Title: csrA – Carbon storage regulator, Escherichia coli

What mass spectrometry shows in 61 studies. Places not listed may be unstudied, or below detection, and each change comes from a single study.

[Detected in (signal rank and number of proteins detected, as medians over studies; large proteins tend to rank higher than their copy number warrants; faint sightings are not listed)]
* cultured cells (Escherichia coli with Eggerthella lenta) | no. 280 of 1300 (1 study)
* cultured cells (Escherichia coli with Escherichia phage hildybeyeler) | no. 440 of 2400 (1 study)
* cultured cells | no. 540 of 1700 (51 studies, middle half 330 to 770)
* cultured cells (Escherichia coli with Piromyces finnis) | no. 860 of 1600 (1 study)
* cultured cells (Escherichia coli with Escherichia virus T7) | no. 1200 of 2700 (1 study)
* biofilm | no. 1200 of 2200 (2 studies, 710 to 1700)

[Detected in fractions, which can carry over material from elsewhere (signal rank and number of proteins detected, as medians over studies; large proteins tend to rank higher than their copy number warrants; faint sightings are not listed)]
* cultured cells, soluble high molecular weight fraction | no. 91 of 1800 (1 study)
* cultured cells, insoluble fraction | no. 240 of 2100 (1 study)
* cultured cells, soluble fraction | no. 380 of 2100 (1 study)
* cultured cells, inclusion bodies | no. 320 of 1100 (1 study)

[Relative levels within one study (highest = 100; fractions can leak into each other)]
* fractions of cultured cells: membrane vesicles, gradient fraction 8 100, membrane vesicles 99, membrane vesicles, gradient fraction 2 89, membrane vesicles, gradient fraction 10 86, down to membrane vesicles, gradient fraction 3 35

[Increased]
* early stationary phase vs exponential phase — OOPS interphase (protein-RNA adducts) from UV-cross-linked Escherichia coli K-12 DH5α cells grown in M9LB medium — 1.7× (n=3)
* sdsR deletion vs wild type — Escherichia coli K-12 MG1655 cells grown in Gutnick minimal medium and nitrogen-starved for 24 h — 1.3× (n=3)
* nitroxoline-resistant mutant M1 vs wild type — Escherichia coli ATCC 25922 grown to early stationary phase in Mueller-Hinton broth — 1.7× (n=4)
* nitroxoline-resistant mutant M7 vs wild type — Escherichia coli ATCC 25922 grown to early stationary phase in Mueller-Hinton broth — 2× (n=4)
* nitroxoline-resistant mutant M10 vs wild type — Escherichia coli ATCC 25922 grown to early stationary phase in Mueller-Hinton broth — 1.9× (n=4)
* tolC ybjP double deletion vs wild type, stationary phase — Escherichia coli BW25113 cells grown in Mueller Hinton broth, stationary phase — 2.3× (n=3)

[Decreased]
* 90 min outgrowth vs stationary phase (0 min) — Escherichia coli K-12 cells growing in LB — 2.2× (n=2)
* RNase digestion vs no RNase — OOPS interphase (protein-RNA adducts) from UV-cross-linked Escherichia coli cells — 3.4× (n=4)
* hfq deletion vs wild type — Escherichia coli K-12 MG1655 cells grown in Gutnick minimal medium and nitrogen-starved for 24 h — 1.6× (n=3)
* lon E240K suppressor vs rnpA49 parent, both at 40 C — Escherichia coli K-12 MG1655 cultures — 1.3× (n=2)
* 5x rnpA49 amplification vs rnpA49 parent, both at 30 C — Escherichia coli K-12 MG1655 cultures — 1.4× (n=2)
* 5x rnpA49 amplification vs rnpA49 parent, both at 40 C — Escherichia coli K-12 MG1655 cultures — 1.5× (n=2)
* 0.95 mM glyphosate from start (chronic) vs vehicle control — Escherichia coli K-12 MG1655 cultures in minimal medium — 1.6× (n=3)
* stationary phase (22 h) vs exponential phase (3 h) — Escherichia coli BLR(DE3) cells grown in Luria Bertani broth — 12× (n=5)

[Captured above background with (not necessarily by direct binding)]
* Resc4 pull-down vs column without bait — soluble lysate of Escherichia coli on Ni-NTA columns — 22× (n=2)
* DXPS-ABP 1 adduct pull-down vs biotin control — pull-downs from Escherichia coli MG1655 lysate with immobilized DXPS-ABP 1 adducts — 3.5× (n=3, technical repeats)